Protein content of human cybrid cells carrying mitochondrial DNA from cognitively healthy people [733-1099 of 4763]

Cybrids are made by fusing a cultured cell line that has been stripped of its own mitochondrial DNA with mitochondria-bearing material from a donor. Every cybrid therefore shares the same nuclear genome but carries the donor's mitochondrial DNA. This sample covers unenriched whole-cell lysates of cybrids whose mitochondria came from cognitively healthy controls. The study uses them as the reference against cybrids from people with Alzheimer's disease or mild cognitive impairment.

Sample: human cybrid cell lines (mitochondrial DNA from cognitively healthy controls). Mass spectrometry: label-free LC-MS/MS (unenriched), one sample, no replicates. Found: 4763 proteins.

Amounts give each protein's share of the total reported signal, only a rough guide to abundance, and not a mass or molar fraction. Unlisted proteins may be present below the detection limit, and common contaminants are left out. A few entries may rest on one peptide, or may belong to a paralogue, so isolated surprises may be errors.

rank	gene name	name	abundance (%)
733	ENO2	Gamma-enolase	0.019
734	PLIN3	Perilipin-3	0.019
735	AP2B1	AP-2 complex subunit beta	0.019
736	TMSB4X	Thymosin beta-4	0.019
737	SCARB2	Lysosome membrane protein 2	0.019
738	RAD50	DNA repair protein RAD50	0.018
739	HADH	Hydroxyacyl-CoA dehydrogenase	0.018
740	UPF1	Regulator of nonsense transcripts 1	0.018
741	CIRBP	Cold-inducible RNA-binding protein	0.018
742	POR	NADPH--cytochrome P450 reductase	0.018
743	WBP11	WW domain-binding protein 11	0.018
744	LRRC47	Leucine-rich repeat-containing protein 47	0.018
745	GDI1	Rab GDP dissociation inhibitor alpha	0.018
746	UGGT1	UDP-glucose:glycoprotein glucosyltransferase 1	0.018
747	FAU	Ubiquitin-like FUBI-ribosomal protein eS30 fusion protein	0.018
748	USO1	General vesicular transport factor p115	0.018
749	RPN2	Ribophorin II	0.018
750	RTN4	Reticulon-4	0.018
751	PDCD4	Programmed cell death protein 4	0.018
752	MANF	Mesencephalic astrocyte-derived neurotrophic factor	0.018
753	S100A6	Protein S100-A6	0.018
754	GSTO1	Glutathione S-transferase omega-1	0.018
755	PAFAH1B1	Platelet-activating factor acetylhydrolase IB subunit alpha	0.018
756	RPL32	Ribosomal protein L32	0.018
757	YRDC	Threonylcarbamoyl-AMP synthase	0.018
758	RANBP2	E3 SUMO-protein ligase RanBP2	0.018
759	NDUFA2	NADH dehydrogenase [ubiquinone] 1 alpha subcomplex subunit 2	0.018
760	PRPF40A	HCG1811743, isoform CRA_d	0.018
761	CSNK1A1	Casein kinase 1 alpha 1	0.018
762	ISOC1	Isochorismatase domain-containing protein 1	0.018
763	GRB2	Growth factor receptor-bound protein 2	0.018
764	PSME3IP1	PSME3-interacting protein	0.018
765	CPSF6	Cleavage and polyadenylation specificity factor subunit 6	0.018
766	DNM2	Dynamin-2	0.017
767	SSR1	Translocon-associated protein subunit alpha	0.017
768	UBTF	Nucleolar transcription factor 1	0.017
769	AIFM1	Apoptosis-inducing factor 1, mitochondrial	0.017
770	COPG1	Coatomer subunit gamma-1	0.017
771	PFN2	Profilin-2	0.017
772	EIF3F	Eukaryotic translation initiation factor 3 subunit F	0.017
773	MTA1	Metastasis-associated protein MTA1	0.017
774	CSTB	Cystatin-B	0.017
775	hCG_2043426	RNA helicase	0.017
776	CNPY2	Protein canopy homolog 2	0.017
777	UQCRC1	Cytochrome b-c1 complex subunit 1, mitochondrial	0.017
778	EIF3E	Eukaryotic translation initiation factor 3 subunit E	0.017
779	HSD17B10	3-hydroxyacyl-CoA dehydrogenase type-2	0.017
780	NDUFS6	NADH dehydrogenase [ubiquinone] iron-sulfur protein 6, mitochondrial	0.016
781	SEC61A1	SEC61 translocon subunit alpha 1	0.016
782	RBM39	RNA-binding protein 39	0.016
783	RAP1GDS1	Rap1 GTPase-GDP dissociation stimulator 1	0.016
784	DDOST	Dolichyl-diphosphooligosaccharide--protein glycosyltransferase 48 kDa subunit	0.016
785	GGCT	Gamma-glutamylcyclotransferase	0.016
786	JPT2	Jupiter microtubule associated homolog 2	0.016
787	HNRNPUL2	Heterogeneous nuclear ribonucleoprotein U-like protein 2	0.016
788	VAPB	Vesicle-associated membrane protein-associated protein B/C	0.016
789	NAA15	N-alpha-acetyltransferase 15, NatA auxiliary subunit	0.016
790	CSTF2	Cleavage stimulation factor subunit 2	0.016
791	SNRPD1	Small nuclear ribonucleoprotein Sm D1	0.016
792	COPB1	Coatomer subunit beta	0.016
793	PLD3	Phospholipase D family member 3	0.016
794	DNAJB11	DnaJ homolog subfamily B member 11	0.016
795	PSMD3	26S proteasome non-ATPase regulatory subunit 3	0.016
796	EIF3K	Eukaryotic translation initiation factor 3 subunit K	0.016
797	TBCB	Tubulin folding cofactor B	0.016
798	GNAI2	Guanine nucleotide-binding protein G(i) subunit alpha-2	0.016
799	CNBP	CCHC-type zinc finger nucleic acid binding protein	0.016
800	ATP5ME	ATP synthase F(0) complex subunit e, mitochondrial	0.016
801	DDX6	Probable ATP-dependent RNA helicase DDX6	0.016
802	IK	Protein Red	0.016
803	MTA2	Metastasis-associated protein MTA2	0.016
804	PYCR1	Pyrroline-5-carboxylate reductase 1, mitochondrial	0.016
805	SDE2	Splicing regulator SDE2	0.016
806	BAG6	Large proline-rich protein BAG6	0.016
807	CKMT1A	Creatine kinase U-type, mitochondrial	0.015
808	YWHAH	14-3-3 protein eta	0.015
809	DCTN1	Dynactin subunit 1	0.015
810	PSME2	Proteasome activator subunit 2	0.015
811	NOP58	Nucleolar protein 58	0.015
812	H1-4	Histone H1.4	0.015
813	HMBS	Porphobilinogen deaminase	0.015
814	NDUFA4	Cytochrome c oxidase subunit NDUFA4	0.015
815	CHMP4B	Charged multivesicular body protein 4b	0.015
816	HSPBP1	Hsp70-binding protein 1	0.015
817	IDH1	Isocitrate dehydrogenase [NADP] cytoplasmic	0.015
818	PSMA3	Proteasome subunit alpha type-3	0.015
819	ITPA	Inosine triphosphate pyrophosphatase	0.015
820	SAE1	SUMO-activating enzyme subunit 1	0.015
821	PSMC6	Proteasome 26S subunit, ATPase 6	0.015
822	DHX30	ATP-dependent RNA helicase DHX30	0.015
823	PPP3CA	Protein phosphatase 3 catalytic subunit alpha	0.015
824	ENY2	Transcription and mRNA export factor ENY2	0.015
825	RBM4	RNA-binding protein 4	0.015
826	RAB5C	Ras-related protein Rab-5C	0.015
827	CTPS1	CTP synthase 1	0.015
828	CYGB	Cytoglobin	0.015
829	UGDH	UDP-glucose 6-dehydrogenase	0.015
830	ROMO1	Reactive oxygen species modulator 1	0.015
831	MTPN	Myotrophin	0.015
832	CDV3	Protein CDV3 homolog	0.015
833	PSMB6	Proteasome subunit beta type-6	0.015
834	DKC1	H/ACA ribonucleoprotein complex subunit DKC1	0.015
835	GMPS	GMP synthase [glutamine-hydrolyzing]	0.015
836	SMARCE1	SWI/SNF-related matrix-associated actin-dependent regulator of chromatin subfamily E member 1	0.015
837	TBCD	Tubulin-specific chaperone D	0.014
838	COPS5	COP9 signalosome complex subunit 5	0.014
839	PSMC5	26S proteasome regulatory subunit 8	0.014
840	ERH	Enhancer of rudimentary homolog	0.014
841	PEX14	Peroxisomal membrane protein PEX14	0.014
842	M6PR	Cation-dependent mannose-6-phosphate receptor	0.014
843	NUP205	Nuclear pore complex protein Nup205	0.014
844	EIF2S2	Eukaryotic translation initiation factor 2 subunit 2	0.014
845	ALDOC	Fructose-bisphosphate aldolase C	0.014
846	LIN7C	Protein lin-7 homolog C	0.014
847	CLIC4	Chloride intracellular channel protein 4	0.014
848	FTSJ3	pre-rRNA 2'-O-ribose RNA methyltransferase FTSJ3	0.014
849	CCDC47	PAT complex subunit CCDC47	0.014
850	PDHB	Pyruvate dehydrogenase E1 component subunit beta, mitochondrial	0.014
851	DDC	Aromatic-L-amino-acid decarboxylase	0.014
852	UCHL5	Ubiquitin carboxyl-terminal hydrolase	0.014
853	PTK7	Inactive tyrosine-protein kinase 7	0.014
854	GLRX3	Glutaredoxin-3	0.014
855	ACTN1	Alpha-actinin-1	0.014
856	ABRACL	Costars family protein ABRACL	0.014
857	PABPC4	Polyadenylate-binding protein 4	0.014
858	ALDH9A1	4-trimethylaminobutyraldehyde dehydrogenase	0.014
859	NSUN2	RNA cytosine C(5)-methyltransferase NSUN2	0.014
860	DFFA	DNA fragmentation factor subunit alpha	0.014
861	TMEM109	Voltage-gated monoatomic cation channel TMEM109	0.014
862	DDX23	Probable ATP-dependent RNA helicase DDX23	0.014
863	ABCF2	ATP-binding cassette sub-family F member 2	0.014
864	RRP1B	Ribosomal RNA processing protein 1 homolog B	0.014
865	WARS1	Tryptophan--tRNA ligase, cytoplasmic	0.014
866	DNAJC7	DnaJ heat shock protein family (Hsp40) member C7	0.014
867	TRMT112	Multifunctional methyltransferase subunit TRM112-like protein	0.014
868	EIF3H	Eukaryotic translation initiation factor 3 subunit H	0.014
869	SEC61B	Protein transport protein Sec61 subunit beta	0.014
870	PPP2CB	Serine/threonine-protein phosphatase 2A catalytic subunit beta isoform	0.014
871	CRYZ	Quinone oxidoreductase	0.014
872	NDUFAB1	Acyl carrier protein, mitochondrial	0.014
873	PDLIM5	PDZ and LIM domain protein 5	0.014
874	ACTL6A	Actin-like protein 6A	0.014
875	GAR1	H/ACA ribonucleoprotein complex subunit 1	0.013
876	MKI67	Proliferation marker protein Ki-67	0.013
877	AKR1A1	Aldo-keto reductase family 1 member A1	0.013
878	PDCD11	Programmed cell death 11	0.013
879	RTN1	Reticulon-1	0.013
880	TMEM33	Transmembrane protein 33	0.013
881	EIF1AX	Eukaryotic translation initiation factor 1A, X-chromosomal	0.013
882	PDHA1	Pyruvate dehydrogenase E1 component subunit alpha	0.013
883	RCN2	Reticulocalbin-2	0.013
884	ATXN10	Ataxin-10	0.013
885	SFXN1	Sideroflexin-1	0.013
886	DUOX1	Dual oxidase 1	0.013
887	VDAC3	Non-selective voltage-gated ion channel VDAC3	0.013
888	PDCD6	Programmed cell death protein 6	0.013
889	IPO4	Importin-4	0.013
890	NHP2	H/ACA ribonucleoprotein complex subunit 2	0.013
891	XRN2	5'-3' exoribonuclease 2	0.013
892	LSM3	U6 snRNA-associated Sm-like protein LSm3	0.013
893	MRPL20	Large ribosomal subunit protein bL20m	0.013
894	CTNNAL1	Alpha-catulin	0.013
895	SMC2	Structural maintenance of chromosomes protein 2	0.013
896	FDPS	Farnesyl pyrophosphate synthase	0.013
897	CYFIP1	Cytoplasmic FMR1-interacting protein 1	0.013
898	NDUFB10	NADH dehydrogenase [ubiquinone] 1 beta subcomplex subunit 10	0.013
899	PSMD12	26S proteasome non-ATPase regulatory subunit 12	0.013
900	NUP93	Nuclear pore complex protein Nup93	0.013
901	PSMA6	Proteasome subunit alpha type	0.013
902	CALD1	Caldesmon 1	0.013
903	PTGES3	Prostaglandin E synthase 3	0.013
904	ASNS	Asparagine synthetase [glutamine-hydrolyzing]	0.013
905	RPA3	Replication protein A 14 kDa subunit	0.013
906	SF1	Splicing factor 1	0.013
907	SRSF11	Serine and arginine rich splicing factor 11	0.013
908	USP14	Ubiquitin carboxyl-terminal hydrolase 14	0.013
909	DDX18	ATP-dependent RNA helicase DDX18	0.013
910	STOML2	Stomatin-like protein 2, mitochondrial	0.013
911	DNMT1	DNA (cytosine-5)-methyltransferase	0.013
912	EIF2A	Eukaryotic translation initiation factor 2A	0.013
913	DNAJA2	DnaJ homolog subfamily A member 2	0.013
914	ATP5PB	ATP synthase peripheral stalk subunit b, mitochondrial	0.013
915	KDM1A	Lysine-specific histone demethylase 1A	0.012
916	PCBD1	Pterin-4-alpha-carbinolamine dehydratase	0.012
917	CNDP2	Cytosolic non-specific dipeptidase	0.012
918	MCRIP1	HCG1818442, isoform CRA_a	0.012
919	RFC4	Replication factor C subunit 4	0.012
920	GNB2	Guanine nucleotide-binding protein G(I)/G(S)/G(T) subunit beta-2	0.012
921	UBA6	Ubiquitin-like modifier-activating enzyme 6	0.012
922	ZNF207	Zinc finger protein 207	0.012
923	SART3	Spliceosome associated factor 3, U4/U6 recycling protein	0.012
924	HDLBP	High density lipoprotein binding protein	0.012
925	EEF1A2	Elongation factor 1-alpha	0.012
926	TFG	Trafficking from ER to golgi regulator	0.012
927	CTNNB1	Catenin beta 1	0.012
928	GPX1	Glutathione peroxidase 1	0.012
929	NDUFB11	NADH dehydrogenase [ubiquinone] 1 beta subcomplex subunit 11, mitochondrial	0.012
930	HMGB3	High mobility group protein B3	0.012
931	PPIF	Peptidyl-prolyl cis-trans isomerase F, mitochondrial	0.012
932	PLPBP	Pyridoxal phosphate homeostasis protein	0.012
933	DARS2	Aspartate--tRNA ligase, mitochondrial	0.012
934	DLAT	Dihydrolipoyllysine-residue acetyltransferase component of pyruvate dehydrogenase complex, mitochondrial	0.012
935	EIF3J	Eukaryotic translation initiation factor 3 subunit J	0.012
936	VAPA	Vesicle-associated membrane protein-associated protein A	0.012
937	SYNJ2BP	Synaptojanin-2-binding protein	0.012
938	RALA	Ras-related protein Ral-A	0.012
939	LZIC	Protein LZIC	0.012
940	WDR12	Ribosome biogenesis protein WDR12	0.012
941	RNPS1	RNA-binding protein with serine-rich domain 1	0.012
942	PSMD7	26S proteasome non-ATPase regulatory subunit 7	0.012
943	RPS15	40S ribosomal protein S15	0.012
944	SMC4	Structural maintenance of chromosomes protein 4	0.012
945	DACH1	Dachshund homolog 1	0.012
946	PFDN1	Prefoldin subunit 1	0.012
947	SNRPB2	U2 small nuclear ribonucleoprotein B''	0.012
948	MPST	3-mercaptopyruvate sulfurtransferase	0.012
949	CSNK2B	Casein kinase II subunit beta	0.012
950	HK2	Hexokinase-2	0.012
951	RAB2A	Ras-related protein Rab-2A	0.012
952	DPP3	Dipeptidyl peptidase 3	0.012
953	RPS10	Small ribosomal subunit protein eS10	0.012
954	CAMK4	Calcium/calmodulin-dependent protein kinase type IV	0.012
955	BANF1	Barrier-to-autointegration factor	0.012
956	PDS5B	Sister chromatid cohesion protein PDS5 homolog B	0.012
957	ZYX	Zyxin	0.012
958	GNPDA1	Glucosamine-6-phosphate deaminase 1	0.012
959	ABI2	Abl interactor 2	0.012
960	EIF3G	Eukaryotic translation initiation factor 3 subunit G	0.012
961	NDUFS1	NADH-ubiquinone oxidoreductase 75 kDa subunit, mitochondrial	0.011
962	BYSL	Bystin	0.011
963	TCF4	Transcription factor 4	0.011
964	SH3BGRL	Adapter SH3BGRL	0.011
965	SF3A2	Splicing factor 3A subunit 2	0.011
966	CTNND1	Catenin delta 1	0.011
967	PHPT1	14 kDa phosphohistidine phosphatase	0.011
968	MARS1	Methionine--tRNA ligase, cytoplasmic	0.011
969	AK1	Adenylate kinase isoenzyme 1	0.011
970	MRPL17	Large ribosomal subunit protein bL17m	0.011
971	FKBP10	Peptidyl-prolyl cis-trans isomerase FKBP10	0.011
972	MRPS23	Small ribosomal subunit protein mS23	0.011
973	SPCS3	Signal peptidase complex subunit 3	0.011
974	EIF2B1	Translation initiation factor eIF2B subunit alpha	0.011
975	NDUFA5	NADH dehydrogenase [ubiquinone] 1 alpha subcomplex subunit 5	0.011
976	GPRIN1	G protein-regulated inducer of neurite outgrowth 1	0.011
977	MTREX	Exosome RNA helicase MTR4	0.011
978	RNPEP	Aminopeptidase B	0.011
979	CSTF2T	Cleavage stimulation factor subunit 2 tau variant	0.011
980	YLPM1	YLP motif-containing protein 1	0.011
981	TXNL1	Thioredoxin-like protein 1	0.011
982	DPYSL4	Dihydropyrimidinase-related protein 4	0.011
983	PRKAR2B	cAMP-dependent protein kinase type II-beta regulatory subunit	0.011
984	PDCD6IP	Programmed cell death 6-interacting protein	0.011
985	TRAPPC3	Trafficking protein particle complex subunit 3	0.011
986	CHCHD2	Coiled-coil-helix-coiled-coil-helix domain-containing protein 2	0.011
987	FAM162A	Family with sequence similarity 162 member A	0.011
988	TTC1	Tetratricopeptide repeat protein 1	0.011
989	SF3B6	Splicing factor 3B subunit 6	0.011
990	AIP	AH receptor-interacting protein	0.011
991	SEC24C	Protein transport protein Sec24C	0.011
992	MRPS6	Small ribosomal subunit protein bS6m	0.011
993	SUGT1	Protein SGT1 homolog	0.011
994	YARS1	Tyrosine--tRNA ligase, cytoplasmic	0.011
995	ECHS1	Enoyl-CoA hydratase, mitochondrial	0.011
996	NDUFS3	NADH dehydrogenase [ubiquinone] iron-sulfur protein 3, mitochondrial	0.011
997	PIR	Pirin	0.011
998	COPS2	COP9 signalosome complex subunit 2	0.011
999	ALDH6A1	Methylmalonate-semialdehyde/malonate-semialdehyde dehydrogenase [acylating], mitochondrial	0.011
1000	RPS24	40S ribosomal protein S24	0.011
1001	DCTPP1	dCTP pyrophosphatase 1	0.011
1002	MAT2B	Methionine adenosyltransferase 2 subunit beta	0.011
1003	CSNK2A1	Casein kinase II subunit alpha	0.011
1004	PPAT	Amidophosphoribosyltransferase	0.011
1005	SDHB	Succinate dehydrogenase [ubiquinone] iron-sulfur subunit, mitochondrial	0.011
1006	EFL1	Elongation factor like GTPase 1	0.011
1007	CRIP2	Cysteine-rich protein 2	0.011
1008	PNN	Pinin	0.011
1009	SDHA	Succinate dehydrogenase [ubiquinone] flavoprotein subunit, mitochondrial	0.011
1010	NDUFA9	NADH dehydrogenase [ubiquinone] 1 alpha subcomplex subunit 9, mitochondrial	0.011
1011	ARPP19	cAMP regulated phosphoprotein 19	0.011
1012	AK3	GTP:AMP phosphotransferase AK3, mitochondrial	0.011
1013	TOMM40	Mitochondrial import receptor subunit TOM40 homolog	0.011
1014	PES1	Pescadillo homolog	0.011
1015	SRP72	Signal recognition particle subunit SRP72	0.011
1016	CPSF7	Cleavage and polyadenylation specificity factor subunit 7	0.01
1017	NAXE	NAD(P)H-hydrate epimerase	0.01
1018	RAD23A	UV excision repair protein RAD23 homolog A	0.01
1019	LUC7L3	Cisplatin resistance-associated overexpressed protein, isoform CRA_b	0.01
1020	ARID1A	AT-rich interactive domain-containing protein 1A	0.01
1021	PELP1	Proline-, glutamic acid- and leucine-rich protein 1	0.01
1022	IGFBP2	Insulin-like growth factor-binding protein 2	0.01
1023	GSTM3	Glutathione S-transferase Mu 3	0.01
1024	COX7A2	Cytochrome c oxidase subunit 7A2	0.01
1025	SRP54	Signal recognition particle subunit SRP54	0.01
1026	DDX42	ATP-dependent RNA helicase DDX42	0.01
1027	GATAD2B	Transcriptional repressor p66-beta	0.01
1028	ENSA	Endosulfine alpha	0.01
1029	ABCF1	ATP binding cassette subfamily F member 1	0.01
1030	H1-3	Histone H1.3	0.01
1031	REEP5	Receptor expression-enhancing protein 5	0.01
1032	LYPLA1	Acyl-protein thioesterase 1	0.01
1033	OAT	Ornithine aminotransferase, mitochondrial	0.01
1034	CUX1	Homeobox protein cut-like 1	0.01
1035	A0A087WV05	c-Myc-binding protein	0.01
1036	RHOT2	Mitochondrial Rho GTPase	0.01
1037	MRPL53	Large ribosomal subunit protein mL53	0.01
1038	CSDE1	Cold shock domain-containing protein E1	0.01
1039	PNP	Purine nucleoside phosphorylase	0.01
1040	GLS	Glutaminase kidney isoform, mitochondrial	0.01
1041	UTP14A	U3 small nucleolar RNA-associated protein 14 homolog A	0.01
1042	XPNPEP1	Xaa-Pro aminopeptidase 1	0.01
1043	SNRPC	U1 small nuclear ribonucleoprotein C	0.01
1044	GEMIN6	Gem-associated protein 6	0.01
1045	MTCH2	Mitochondrial carrier homolog 2	0.01
1046	PPIH	Peptidyl-prolyl cis-trans isomerase H	0.01
1047	RAP1B	Ras-related protein Rap-1b	0.01
1048	EIF4G2	Eukaryotic translation initiation factor 4 gamma 2	0.01
1049	ABCE1	ATP-binding cassette sub-family E member 1	0.0099
1050	KIF5C	Kinesin heavy chain isoform 5C	0.0099
1051	ACTR2	Actin-related protein 2	0.0099
1052	GGH	Gamma-glutamyl hydrolase	0.0098
1053	CUL1	Cullin-1	0.0098
1054	BPNT1	3'(2'),5'-bisphosphate nucleotidase 1	0.0098
1055	POGZ	Pogo transposable element derived with ZNF domain	0.0098
1056	ARHGAP1	Rho GTPase-activating protein 1	0.0098
1057	CAPZA1	F-actin-capping protein subunit alpha-1	0.0097
1058	NUP62	Nuclear pore glycoprotein p62	0.0097
1059	PSMB7	Proteasome subunit beta type-7	0.0097
1060	CDK11B	Cyclin-dependent kinase 11B	0.0096
1061	LBR	Delta(14)-sterol reductase LBR	0.0096
1062	FLNC	Filamin-C	0.0096
1063	PRPF31	U4/U6 small nuclear ribonucleoprotein Prp31	0.0096
1064	ATP6V1E1	V-type proton ATPase subunit E 1	0.0095
1065	MTAP	S-methyl-5'-thioadenosine phosphorylase	0.0095
1066	NHERF1	Na(+)/H(+) exchange regulatory cofactor NHE-RF1	0.0095
1067	ESYT1	Extended synaptotagmin-1	0.0095
1068	DYNLRB1	Dynein light chain roadblock-type 1	0.0095
1069	PPP1R14B	Protein phosphatase 1 regulatory subunit 14B	0.0095
1070	CMPK1	UMP-CMP kinase	0.0095
1071	DIDO1	Death-inducer obliterator 1	0.0094
1072	ZC3H18	Zinc finger CCCH-type containing 18	0.0094
1073	PMVK	Phosphomevalonate kinase	0.0094
1074	SCPEP1	Retinoid-inducible serine carboxypeptidase	0.0094
1075	BTF3	Transcription factor BTF3	0.0094
1076	NOC2L	Nucleolar complex protein 2 homolog	0.0094
1077	PRMT5	Protein arginine N-methyltransferase 5	0.0093
1078	FAF2	FAS-associated factor 2	0.0093
1079	SSR4	Translocon-associated protein subunit delta	0.0092
1080	NRAS	GTPase NRas	0.0092
1081	PEDS1-UBE2V1	HCG2044781	0.0092
1082	TPD52L2	Tumor protein D54	0.0092
1083	CDH2	Cadherin-2	0.0092
1084	HGS	Hepatocyte growth factor-regulated tyrosine kinase substrate	0.0092
1085	COPG2	Coatomer subunit gamma-2	0.0091
1086	MAPT	Microtubule-associated protein	0.0091
1087	CSRP2	Cysteine and glycine-rich protein 2	0.0091
1088	UBE2O	(E3-independent) E2 ubiquitin-conjugating enzyme	0.0091
1089	FXR2	FMR1 autosomal homolog 2	0.0091
1090	STAM	Signal transducing adapter molecule 1	0.009
1091	PSMA5	Proteasome subunit alpha type-5	0.009
1092	ESYT2	Extended synaptotagmin 2	0.009
1093	ARF4	ADP-ribosylation factor 4	0.009
1094	RBM3	RNA-binding protein 3	0.0089
1095	RPA1	Replication protein A 70 kDa DNA-binding subunit	0.0089
1096	DENR	Density-regulated protein	0.0089
1097	H1-10	H1.10 linker histone	0.0089
1098	HDHD5	Haloacid dehalogenase-like hydrolase domain-containing 5	0.0089
1099	BOD1L1	Biorientation of chromosomes in cell division 1 like 1	0.0089